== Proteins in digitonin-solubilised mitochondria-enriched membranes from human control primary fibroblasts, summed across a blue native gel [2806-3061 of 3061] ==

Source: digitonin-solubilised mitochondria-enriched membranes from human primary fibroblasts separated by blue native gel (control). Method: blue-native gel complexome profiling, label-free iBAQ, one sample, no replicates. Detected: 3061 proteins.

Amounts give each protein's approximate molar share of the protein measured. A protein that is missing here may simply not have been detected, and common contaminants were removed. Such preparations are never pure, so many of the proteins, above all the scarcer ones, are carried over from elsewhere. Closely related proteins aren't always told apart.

Vacuolar protein sorting-associated protein 18 homolog (VPS18): 1 ppm, known location: late endosome membrane and lysosome; Splicing factor 3A subunit 1 (SF3A1): 1 ppm, known location: nucleus; Cingulin-like protein 1 (CGNL1): 1 ppm, known location: cell junction and tight junction; Cytoskeleton-associated protein 5 (CKAP5): 1 ppm, known location: cytoplasm and cytoskeleton; ATP-dependent RNA helicase DHX15 (DHX15): 1 ppm, known location: nucleus and nucleolus; Intermembrane lipid transfer protein VPS13C (VPS13C): 1 ppm, known location: mitochondrion and lipid droplet; Protein transport protein Sec24B (SEC24B): 1 ppm, known location: cytoplasmic vesicle and copii-coated vesicle membrane; Diacylglycerol kinase alpha (DGKA): 1 ppm, known location: cytoplasm and cytosol; Rho-related GTP-binding protein RhoE (RND3): 1 ppm, known location: Golgi; Serine/threonine-protein phosphatase 6 regulatory subunit 3 (PPP6R3): 1 ppm, known location: cytoplasm and nucleus.
CCR4-NOT transcription complex subunit 11 (CNOT11): 1 ppm, known location: cytoplasm and nucleus; Hypoxia-inducible factor 1-alpha inhibitor (HIF1AN): 0.99 ppm, known location: nucleus and cytoplasm; Rab GTPase-binding effector protein 1 (RABEP1): 0.97 ppm, known location: cytoplasm and early endosome; Protein mono-ADP-ribosyltransferase PARP4 (PARP4): 0.96 ppm, known location: cytoplasm and nucleus; Mitochondrial thiamine pyrophosphate carrier (SLC25A19): 0.95 ppm, known location: mitochondrion; Butyrophilin subfamily 2 member A1 (BTN2A1): 0.94 ppm, known location: membrane; Transcobalamin-1 (TCN1): 0.93 ppm, known location: secreted; Nuclear mitotic apparatus protein 1 (NUMA1): 0.93 ppm, known location: nucleus and nucleoplasm; Dynamin-binding protein (DNMBP): 0.92 ppm, known location: cytoplasm and Golgi; Latent-transforming growth factor beta-binding protein 2 (LTBP2): 0.92 ppm, known location: secreted and extracellular space.
Unconventional myosin-Ie (MYO1E): 0.92 ppm, known location: cytoplasm and cytoskeleton; Peptide-N(4)-(N-acetyl-beta-glucosaminyl)asparagine amidase (NGLY1): 0.9 ppm, known location: cytoplasm; Intersectin-1 (ITSN1): 0.9 ppm, known location: endomembrane system and synapse; E3 ubiquitin-protein ligase HUWE1 (HUWE1): 0.9 ppm, known location: cytoplasm and nucleus; rRNA methyltransferase 1, mitochondrial (MRM1): 0.89 ppm, known location: mitochondrion; Phosphatidylinositol 3-kinase regulatory subunit alpha (PIK3R1): 0.89 ppm; Phospholipid-transporting ATPase ID (ATP8B2): 0.89 ppm, known location: cell membrane and endoplasmic reticulum; Gamma-tubulin complex component 6 (TUBGCP6): 0.89 ppm, known location: cytoplasm and cytoskeleton; Vacuolar protein sorting-associated protein 16 homolog (VPS16): 0.89 ppm, known location: late endosome membrane and lysosome; Periplakin (PPL): 0.88 ppm, known location: cell junction and desmosome.
Glutamyl-tRNA(Gln) amidotransferase subunit A, mitochondrial (QRSL1): 0.88 ppm, known location: mitochondrion; LisH domain-containing protein ARMC9 (ARMC9): 0.87 ppm, known location: cytoplasm and cytoskeleton; Pre-mRNA-processing-splicing factor 8 (PRPF8): 0.87 ppm, known location: nucleus; ADP-ribosylation factor GTPase-activating protein 3 (ARFGAP3): 0.86 ppm, known location: cytoplasm and Golgi; YTH domain-containing family protein 3 (YTHDF3): 0.85 ppm, known location: cytoplasm and cytosol; Cell cycle and apoptosis regulator protein 2 (CCAR2): 0.85 ppm, known location: nucleus and cytoplasm; DnaJ homolog subfamily B member 12 (DNAJB12): 0.85 ppm, known location: endoplasmic reticulum and nucleus; Serine/threonine-protein kinase TAO3 (TAOK3/TAOK1/TAOK2): 0.85 ppm, known location: cytoplasm and cell membrane; Jupiter microtubule associated homolog 2 (JPT2): 0.84 ppm, known location: cytoplasm and nucleus; Cullin-4A (CUL4A): 0.82 ppm.
Ubiquitin-associated domain-containing protein 2 (UBAC2): 0.82 ppm, known location: endoplasmic reticulum; [Pyruvate dehydrogenase (acetyl-transferring)] kinase isozyme 1, mitochondrial (PDK1): 0.82 ppm, known location: mitochondrion; NADP-dependent malic enzyme, mitochondrial (ME3): 0.81 ppm, known location: mitochondrion; Consortin (CNST): 0.81 ppm, known location: cell membrane and Golgi; CCR4-NOT transcription complex subunit 1 (CNOT1): 0.81 ppm, known location: cytoplasm and p-body; Septin-10 (SEPTIN10): 0.81 ppm, known location: cytoplasm and cytoskeleton; Polypeptide N-acetylgalactosaminyltransferase 10 (GALNT10): 0.81 ppm, known location: Golgi; Ribonucleoside-diphosphate reductase large subunit (RRM1): 0.81 ppm, known location: cytoplasm; Activating signal cointegrator 1 complex subunit 3 (ASCC3): 0.8 ppm, known location: nucleus and cytoplasm; Vacuolar protein sorting-associated protein 51 homolog (VPS51): 0.8 ppm, known location: Golgi and recycling endosome.
DnaJ homolog subfamily C member 16 (DNAJC16): 0.79 ppm, known location: endoplasmic reticulum; Bombesin receptor-activated protein C6orf89 (C6orf89): 0.79 ppm, known location: Golgi and midbody; Conserved oligomeric Golgi complex subunit 2 (COG2): 0.79 ppm, known location: Golgi; Threonine synthase-like 1 (THNSL1): 0.79 ppm; Sialin (SLC17A5): 0.78 ppm, known location: basolateral cell membrane and cytoplasmic vesicle; Nidogen-1 (NID1): 0.78 ppm, known location: secreted and extracellular space; Opioid growth factor receptor (OGFR): 0.77 ppm, known location: cytoplasm and nucleus; Inositol 1,4,5-trisphosphate-gated calcium channel ITPR3 (ITPR3): 0.77 ppm, known location: endoplasmic reticulum and cytoplasmic vesicle; GPI ethanolamine phosphate transferase 2, catalytic subunit (PIGG): 0.76 ppm, known location: endoplasmic reticulum; ELKS/Rab6-interacting/CAST family member 1 (ERC1): 0.76 ppm, known location: cytoplasm and cytoskeleton.
Dual specificity mitogen-activated protein kinase kinase 2 (MAP2K2): 0.76 ppm, known location: cytoplasm and membrane; Prostaglandin F2 receptor negative regulator (PTGFRN): 0.75 ppm, known location: endoplasmic reticulum and Golgi; ARF GTPase-activating protein GIT2 (GIT2): 0.74 ppm; Protocadherin gamma-C3 (PCDHGC3/PCDHGA4/PCDHGB5/…): 0.74 ppm, known location: cell membrane; Torsin-2A (TOR2A): 0.74 ppm, known location: endoplasmic reticulum; Alpha-1-antichymotrypsin (SERPINA3): 0.74 ppm, known location: secreted; Integrin beta-3 (ITGB3): 0.73 ppm, known location: cell membrane and cell projection; Bcl-2 homologous antagonist/killer (BAK1): 0.72 ppm, known location: mitochondrion; CTTNBP2 N-terminal-like protein (CTTNBP2NL): 0.72 ppm, known location: cell projection and lamellipodium; Rho GTPase-activating protein 35 (ARHGAP35): 0.72 ppm, known location: cytoplasm and cytoskeleton.
Importin subunit alpha-7 (KPNA6): 0.71 ppm; SH3 domain-containing kinase-binding protein 1 (SH3KBP1): 0.71 ppm, known location: cytoplasm and cytoskeleton; NLR family member X1 (NLRX1): 0.71 ppm, known location: mitochondrion; Tyrosine-protein kinase Yes (YES1): 0.71 ppm, known location: cell membrane and cytoplasm; Oxysterol-binding protein-related protein 5 (OSBPL5): 0.71 ppm, known location: endoplasmic reticulum; Triple functional domain protein (TRIO): 0.71 ppm, known location: cytoplasm and cell projection; Golgin subfamily A member 4 (GOLGA4): 0.71 ppm, known location: cytoplasm and Golgi; Protein VAC14 homolog (VAC14): 0.7 ppm, known location: endosome membrane and microsome membrane; Ubiquitin-like modifier-activating enzyme ATG7 (ATG7): 0.69 ppm, known location: cytoplasm and preautophagosomal structure; E3 ubiquitin-protein ligase NEDD4 (NEDD4): 0.69 ppm, known location: cytoplasm and nucleus.
THO complex subunit 4 (ALYREF): 0.68 ppm, known location: nucleus and cytoplasm; Striatin-3 (STRN3/STRN4): 0.67 ppm, known location: cytoplasm and membrane; Conserved oligomeric Golgi complex subunit 1 (COG1): 0.66 ppm, known location: Golgi; Sphingosine-1-phosphate lyase 1 (SGPL1): 0.66 ppm, known location: endoplasmic reticulum; TBC1 domain family member 2B (TBC1D2B): 0.65 ppm, known location: early endosome; Tumor necrosis factor receptor superfamily member 10B (TNFRSF10B): 0.65 ppm, known location: membrane; Protein HEG homolog 1 (HEG1): 0.64 ppm, known location: cell membrane and cell junction; GDNF family receptor alpha-1 (GFRA1): 0.63 ppm, known location: cell membrane and Golgi; Valine--tRNA ligase, mitochondrial (VARS2): 0.6 ppm; Serine/threonine-protein kinase MRCK alpha (CDC42BPA): 0.6 ppm, known location: cytoplasm and cell projection.
CCR4-NOT transcription complex subunit 7 (CNOT7): 0.59 ppm, known location: nucleus and cytoplasm; Tubulin-specific chaperone E (TBCE): 0.59 ppm, known location: cytoplasm and cytoskeleton; Carbamoyl-phosphate synthase [ammonia], mitochondrial (CPS1): 0.59 ppm, known location: mitochondrion and nucleus; Progranulin (GRN): 0.58 ppm, known location: secreted and lysosome; N-acetylglucosamine-1-phosphotransferase subunits alpha/beta (GNPTAB): 0.58 ppm, known location: Golgi; Inactive tyrosine-protein kinase PEAK1 (PEAK1): 0.58 ppm, known location: cytoplasm and cytoskeleton; AKT-interacting protein (AKTIP): 0.58 ppm, known location: cytoplasm and cell membrane; Basic salivary proline-rich protein 4 (PRB4): 0.58 ppm, known location: secreted; Trafficking protein particle complex subunit 11 (TRAPPC11): 0.57 ppm, known location: Golgi; Kinesin-associated protein 3 (KIFAP3): 0.56 ppm.
Importin subunit alpha-1 (KPNA2): 0.56 ppm, known location: cytoplasm and nucleus; Sulfiredoxin-1 (SRXN1): 0.56 ppm, known location: cytoplasm; Signal transducer and activator of transcription 2 (STAT2): 0.56 ppm, known location: cytoplasm and nucleus; NEDD8-activating enzyme E1 regulatory subunit (NAE1): 0.55 ppm, known location: cell membrane; Metalloreductase STEAP2 (STEAP2): 0.55 ppm, known location: endosome membrane and cell membrane; HEAT repeat-containing protein 5A (HEATR5A): 0.55 ppm; DNA replication licensing factor MCM2 (MCM2): 0.54 ppm, known location: nucleus and chromosome; GRB10-interacting GYF protein 2 (GIGYF2): 0.54 ppm; DnaJ homolog subfamily C member 13 (DNAJC13): 0.53 ppm, known location: early endosome and early endosome membrane; Phospholipid-transporting ATPase IH (ATP11A): 0.53 ppm, known location: cell membrane and early endosome.
Plakophilin-1 (PKP1): 0.53 ppm, known location: cell junction and desmosome; Proteasome activator complex subunit 4 (PSME4): 0.53 ppm, known location: cytoplasm and cytosol; Scinderin (SCIN): 0.53 ppm, known location: cytoplasm and cytoskeleton; Cullin-2 (CUL2): 0.53 ppm, known location: nucleus; CCR4-NOT transcription complex subunit 10 (CNOT10): 0.52 ppm, known location: cytoplasm and nucleus; Guanylate-binding protein 1 (GBP1/GBP2): 0.52 ppm, known location: cytoplasmic vesicle membrane and Golgi; Receptor-type tyrosine-protein phosphatase gamma (PTPRG): 0.5 ppm, known location: membrane; Translation factor GUF1, mitochondrial (GUF1): 0.5 ppm, known location: mitochondrion; Cartilage oligomeric matrix protein (COMP): 0.49 ppm, known location: secreted and extracellular space; NudC domain-containing protein 3 (NUDCD3): 0.49 ppm.
Solute carrier family 12 member 6 (SLC12A6): 0.49 ppm, known location: cell membrane and basolateral cell membrane; Vacuolar protein sorting-associated protein 52 homolog (VPS52): 0.49 ppm, known location: Golgi and endosome membrane; Glypican-6 (GPC6): 0.49 ppm, known location: cell membrane and secreted; Kinesin-like protein KIF3B (KIF3B): 0.48 ppm, known location: cytoplasm and cytoskeleton; Casein kinase II subunit alpha' (CSNK2A2): 0.48 ppm, known location: nucleus and cytoplasm; FAD synthase (FLAD1): 0.46 ppm, known location: mitochondrion and cytoplasm; Pleckstrin homology-like domain family B member 1 (PHLDB1): 0.46 ppm; Ubiquitin carboxyl-terminal hydrolase 7 (USP7): 0.46 ppm, known location: nucleus and cytoplasm; Volume-regulated anion channel subunit LRRC8C (LRRC8C): 0.46 ppm, known location: cell membrane and endoplasmic reticulum; DnaJ homolog subfamily C member 25 (DNAJC25): 0.45 ppm, known location: membrane.
Adenylate kinase isoenzyme 5 (AK5): 0.45 ppm, known location: cytoplasm; Polyamine-transporting ATPase 13A3 (ATP13A3): 0.45 ppm, known location: recycling endosome membrane and early endosome membrane; Nck-associated protein 1 (NCKAP1): 0.45 ppm, known location: cell membrane and cell projection; Biglycan (BGN): 0.44 ppm, known location: secreted and extracellular space; Cell migration-inducing and hyaluronan-binding protein (CEMIP): 0.44 ppm, known location: nucleus and cytoplasm; Ribonucleoprotein PTB-binding 1 (RAVER1): 0.43 ppm; Tubulin--tyrosine ligase-like protein 12 (TTLL12): 0.43 ppm, known location: cytoplasm and midbody; Rho GTPase-activating protein 29 (ARHGAP29): 0.43 ppm; FAST kinase domain-containing protein 2, mitochondrial (FASTKD2): 0.43 ppm, known location: mitochondrion; Ubiquitin carboxyl-terminal hydrolase 47 (USP47): 0.43 ppm, known location: cytoplasm.
Solute carrier family 25 member 16 (SLC25A16): 0.42 ppm, known location: mitochondrion; Disintegrin and metalloproteinase domain-containing protein 17 (ADAM17): 0.42 ppm, known location: cell membrane; Bridge-like lipid transfer protein family member 1 (BLTP1): 0.42 ppm, known location: cell membrane and endoplasmic reticulum; Exocyst complex component 6B (EXOC6B): 0.42 ppm; Leucine-rich repeat flightless-interacting protein 2 (LRRFIP2): 0.41 ppm; Ras GTPase-activating protein 3 (RASA3): 0.41 ppm, known location: cell membrane; ATP-binding cassette sub-family F member 1 (ABCF1): 0.41 ppm, known location: cytoplasm and nucleus; Phosphatidylinositol 5-phosphate 4-kinase type-2 alpha (PIP4K2A/PIP4K2B): 0.4 ppm, known location: cell membrane and nucleus; Rab11 family-interacting protein 2 (RAB11FIP2/RAB11FIP1): 0.4 ppm, known location: cell projection and phagocytic cup; Ras GTPase-activating-like protein IQGAP3 (IQGAP3): 0.4 ppm.
Protein POF1B (POF1B): 0.4 ppm, known location: cell junction and tight junction; Carbohydrate sulfotransferase 14 (CHST14): 0.4 ppm, known location: Golgi; ATP-dependent RNA helicase DHX29 (DHX29): 0.39 ppm, known location: cytoplasm; Attractin (ATRN): 0.39 ppm, known location: cell membrane and secreted; Fibulin-1 (FBLN1): 0.39 ppm, known location: secreted and extracellular space; Cytosolic purine 5'-nucleotidase (NT5C2): 0.39 ppm, known location: cytoplasm and cytosol; Ribosome quality control complex subunit NEMF (NEMF): 0.38 ppm, known location: cytoplasm and cytosol; Nucleoporin NUP188 (NUP188): 0.38 ppm, known location: nucleus and nuclear pore complex; Trafficking protein particle complex subunit 12 (TRAPPC12): 0.37 ppm, known location: endoplasmic reticulum and nucleus; Zinc phosphodiesterase ELAC protein 2 (ELAC2): 0.37 ppm, known location: mitochondrion and nucleus.
WD repeat-containing protein 64 (WDR64): 0.37 ppm; Neurogenic locus notch homolog protein 3 (NOTCH3/NOTCH1): 0.36 ppm, known location: cell membrane and nucleus; Ubiquitin-conjugating enzyme E2 variant 3 (UEVLD): 0.36 ppm; Matrix-remodeling-associated protein 5 (MXRA5): 0.36 ppm, known location: secreted; Protein FAM91A1 (FAM91A1): 0.36 ppm, known location: Golgi and cytoplasmic vesicle; Leucine zipper protein 1 (LUZP1): 0.36 ppm, known location: cytoplasm and cytoskeleton; Mitochondrial inner membrane m-AAA protease component paraplegin (SPG7): 0.35 ppm, known location: mitochondrion; Syndetin (VPS50): 0.35 ppm, known location: recycling endosome and membrane; Acyl-CoA synthetase short-chain family member 3, mitochondrial (ACSS3): 0.34 ppm, known location: mitochondrion; Epidermal growth factor receptor kinase substrate 8-like protein 2 (EPS8L2): 0.33 ppm, known location: cytoplasm and cell projection.
Prolyl 3-hydroxylase OGFOD1 (OGFOD1): 0.32 ppm, known location: cytoplasm and nucleus; GTPase Era, mitochondrial (ERAL1): 0.32 ppm, known location: mitochondrion; Vacuolar protein sorting-associated protein 53 homolog (VPS53): 0.32 ppm, known location: Golgi and endosome membrane; Exportin-7 (XPO7): 0.31 ppm, known location: cytoplasm and nucleus; Nuclear pore complex protein Nup214 (NUP214): 0.31 ppm, known location: nucleus and nuclear pore complex; Dynein axonemal assembly factor 5 (DNAAF5): 0.31 ppm, known location: cytoplasm and dynein axonemal particle; Cell surface hyaluronidase CEMIP2 (CEMIP2): 0.31 ppm, known location: cell membrane; Arf-GAP with Rho-GAP domain, ANK repeat and PH domain-containing protein 1 (ARAP1): 0.31 ppm, known location: cytoplasm and Golgi; Ribitol 5-phosphate transferase FKRP (FKRP): 0.3 ppm, known location: Golgi and secreted; Histidine ammonia-lyase (HAL): 0.3 ppm.
E3 ubiquitin-protein ligase Itchy homolog (ITCH): 0.29 ppm, known location: cell membrane and cytoplasm; Adenylate cyclase type 3 (ADCY3): 0.29 ppm, known location: cell membrane and cytoplasm; GRAM domain-containing protein 2B (GRAMD2B): 0.29 ppm; Protein MON2 homolog (MON2): 0.28 ppm, known location: early endosome membrane; TBC1 domain family member 9B (TBC1D9B): 0.27 ppm, known location: membrane; Plexin-A3 (PLXNA3): 0.27 ppm, known location: cell membrane; Kinesin light chain 4 (KLC4): 0.27 ppm, known location: cytoplasm and cytoskeleton; Leucine-rich repeat transmembrane protein FLRT2 (FLRT2): 0.27 ppm, known location: cell membrane and endoplasmic reticulum; Neurobeachin-like protein 1 (NBEAL1): 0.26 ppm; Protein phosphatase 1 regulatory subunit 21 (PPP1R21): 0.26 ppm, known location: early endosome.
Junctional cadherin 5-associated protein (JCAD): 0.26 ppm, known location: cell junction and adherens junction; Nuclear receptor-binding protein (NRBP1): 0.25 ppm, known location: cytoplasm and cell cortex; GPI ethanolamine phosphate transferase 3, catalytic subunit (PIGO): 0.25 ppm, known location: endoplasmic reticulum; Rho guanine nucleotide exchange factor 2 (ARHGEF2): 0.25 ppm, known location: cytoplasm and cytoskeleton; Dedicator of cytokinesis protein 1 (DOCK1): 0.24 ppm, known location: cytoplasm and membrane; Nucleoprotein TPR (TPR): 0.24 ppm, known location: nucleus and nuclear pore complex; RAB11-binding protein RELCH (RELCH): 0.24 ppm, known location: recycling endosome and Golgi; WD repeat-containing protein 11 (WDR11): 0.23 ppm, known location: cytoplasm and cytoskeleton; RB1-inducible coiled-coil protein 1 (RB1CC1): 0.2 ppm, known location: nucleus and cytoplasm; Neurofascin (NFASC): 0.2 ppm, known location: cell membrane and cell junction.
Coatomer subunit gamma-2 (COPG2): 0.2 ppm, known location: cytoplasm and cytosol; Unconventional myosin-XVIIIa (MYO18A): 0.19 ppm, known location: Golgi and cytoplasm; Microtubule-associated protein 1S (MAP1S): 0.19 ppm, known location: nucleus and cytoplasm; Myosin-11 (MYH11): 0.19 ppm, known location: melanosome; Phosphatidylinositol 4-kinase alpha (PI4KA): 0.19 ppm, known location: cytoplasm and cell membrane; Multiple PDZ domain protein (MPDZ): 0.19 ppm, known location: cell membrane and apical cell membrane; Probable helicase senataxin (SETX): 0.18 ppm, known location: nucleus and nucleoplasm; E3 ubiquitin-protein ligase RNF213 (RNF213): 0.17 ppm, known location: cytoplasm and cytosol; Dedicator of cytokinesis protein 5 (DOCK5): 0.17 ppm, known location: cytoplasm and cell membrane; Vacuolar protein sorting-associated protein 41 homolog (VPS41): 0.17 ppm, known location: endosome membrane and late endosome membrane.
Unconventional myosin-VI (MYO6): 0.17 ppm, known location: Golgi and nucleus; Brefeldin A-inhibited guanine nucleotide-exchange protein 2 (ARFGEF2/ARFGEF1): 0.17 ppm, known location: cytoplasm and membrane; Tubulin alpha-4A chain (TUBA4A): 0.16 ppm, known location: cytoplasm and cytoskeleton; Copper-transporting ATPase 1 (ATP7A): 0.15 ppm, known location: Golgi and cell membrane; Mitogen-activated protein kinase kinase kinase kinase 4 (MAP4K4): 0.14 ppm, known location: cytoplasm; Cornulin (CRNN): 0.13 ppm, known location: cytoplasm; TRPM8 channel-associated factor 1 (TCAF1): 0.13 ppm, known location: cell membrane; Tyrosine--tRNA ligase, mitochondrial (YARS2): 0.12 ppm, known location: mitochondrion; Exportin-6 (XPO6): 0.12 ppm, known location: nucleus and cytoplasm; Collagen alpha-1(III) chain (COL3A1): 0.12 ppm, known location: secreted and extracellular space.
Electrogenic sodium bicarbonate cotransporter 1 (SLC4A4): 0.12 ppm, known location: basolateral cell membrane and cell membrane; Sorting nexin-25 (SNX25): 0.12 ppm, known location: endosome membrane; Inhibitor of nuclear factor kappa-B kinase subunit beta (IKBKB): 0.11 ppm, known location: cytoplasm and nucleus; Atlastin-1 (ATL1): 0.1 ppm, known location: endoplasmic reticulum and Golgi; Epiplakin (EPPK1): 0.1 ppm, known location: cytoplasm and cytoskeleton; Regulatory-associated protein of mTOR (RPTOR): 0.1 ppm, known location: lysosome and cytoplasm; Adhesion G protein-coupled receptor L2 (ADGRL2): 0.1 ppm, known location: postsynaptic cell membrane; Carboxymethylenebutenolidase homolog (CMBL): 0.098 ppm, known location: cytoplasm and cytosol; Protocadherin Fat 4 (FAT4): 0.095 ppm, known location: membrane; Protein PALS1 (PALS1): 0.094 ppm, known location: Golgi and cell membrane.
Tyrosine-protein phosphatase non-receptor type 12 (PTPN12): 0.09 ppm, known location: cytoplasm and cell junction; Hexokinase-2 (HK2): 0.088 ppm, known location: mitochondrion and cytoplasm; Chondroitin sulfate synthase 2 (CHPF): 0.088 ppm, known location: Golgi and cytoplasm; NAD(+) hydrolase SARM1 (SARM1): 0.085 ppm, known location: cytoplasm and cell projection; Huntingtin (HTT): 0.085 ppm, known location: cytoplasm and nucleus; Disco-interacting protein 2 homolog A (DIP2A/DIP2C): 0.077 ppm, known location: cell membrane and mitochondrion; Fibrous sheath-interacting protein 2 (FSIP2): 0.076 ppm; Trafficking protein particle complex subunit 8 (TRAPPC8): 0.075 ppm, known location: Golgi; Eukaryotic translation initiation factor 4 gamma 3 (EIF4G3): 0.071 ppm; Unconventional myosin-Id (MYO1D): 0.07 ppm, known location: cytoplasm and perikaryon.
Serine/threonine-protein phosphatase 2A 56 kDa regulatory subunit alpha isoform (PPP2R5A): 0.06 ppm, known location: cytoplasm and nucleus; Nesprin-1 (SYNE1): 0.056 ppm, known location: nucleus and cytoplasm; FIP1L1: 0.051 ppm; Titin (TTN): 0.049 ppm, known location: cytoplasm and nucleus; Dedicator of cytokinesis protein 7 (DOCK7): 0.048 ppm, known location: cell projection and axon; Elongator complex protein 1 (ELP1): 0.048 ppm, known location: cytoplasm and nucleus; Nuclear RNA export factor 1 (NXF1): 0.047 ppm, known location: nucleus and nucleoplasm; Plexin-D1 (PLXND1): 0.046 ppm, known location: cell membrane and cell projection; Glycogen debranching enzyme (AGL): 0.043 ppm, known location: cytoplasm; Serine/arginine repetitive matrix protein 2 (SRRM2): 0.042 ppm, known location: nucleus.
Bridge-like lipid transfer protein family member 2 (BLTP2): 0.034 ppm, known location: cell membrane and endoplasmic reticulum; Ubiquitin carboxyl-terminal hydrolase 24 (USP24): 0.03 ppm; E3 ubiquitin-protein ligase RNF185 (RNF185): 0.027 ppm, known location: mitochondrion and endoplasmic reticulum; Dual E2 ubiquitin-conjugating enzyme/E3 ubiquitin-protein ligase BIRC6 (BIRC6): 0.021 ppm, known location: Golgi and endosome; E3 ubiquitin-protein ligase HECTD1 (HECTD1): 0.011 ppm; Fibrillin-2 (FBN2): 0.0069 ppm, known location: secreted and extracellular space.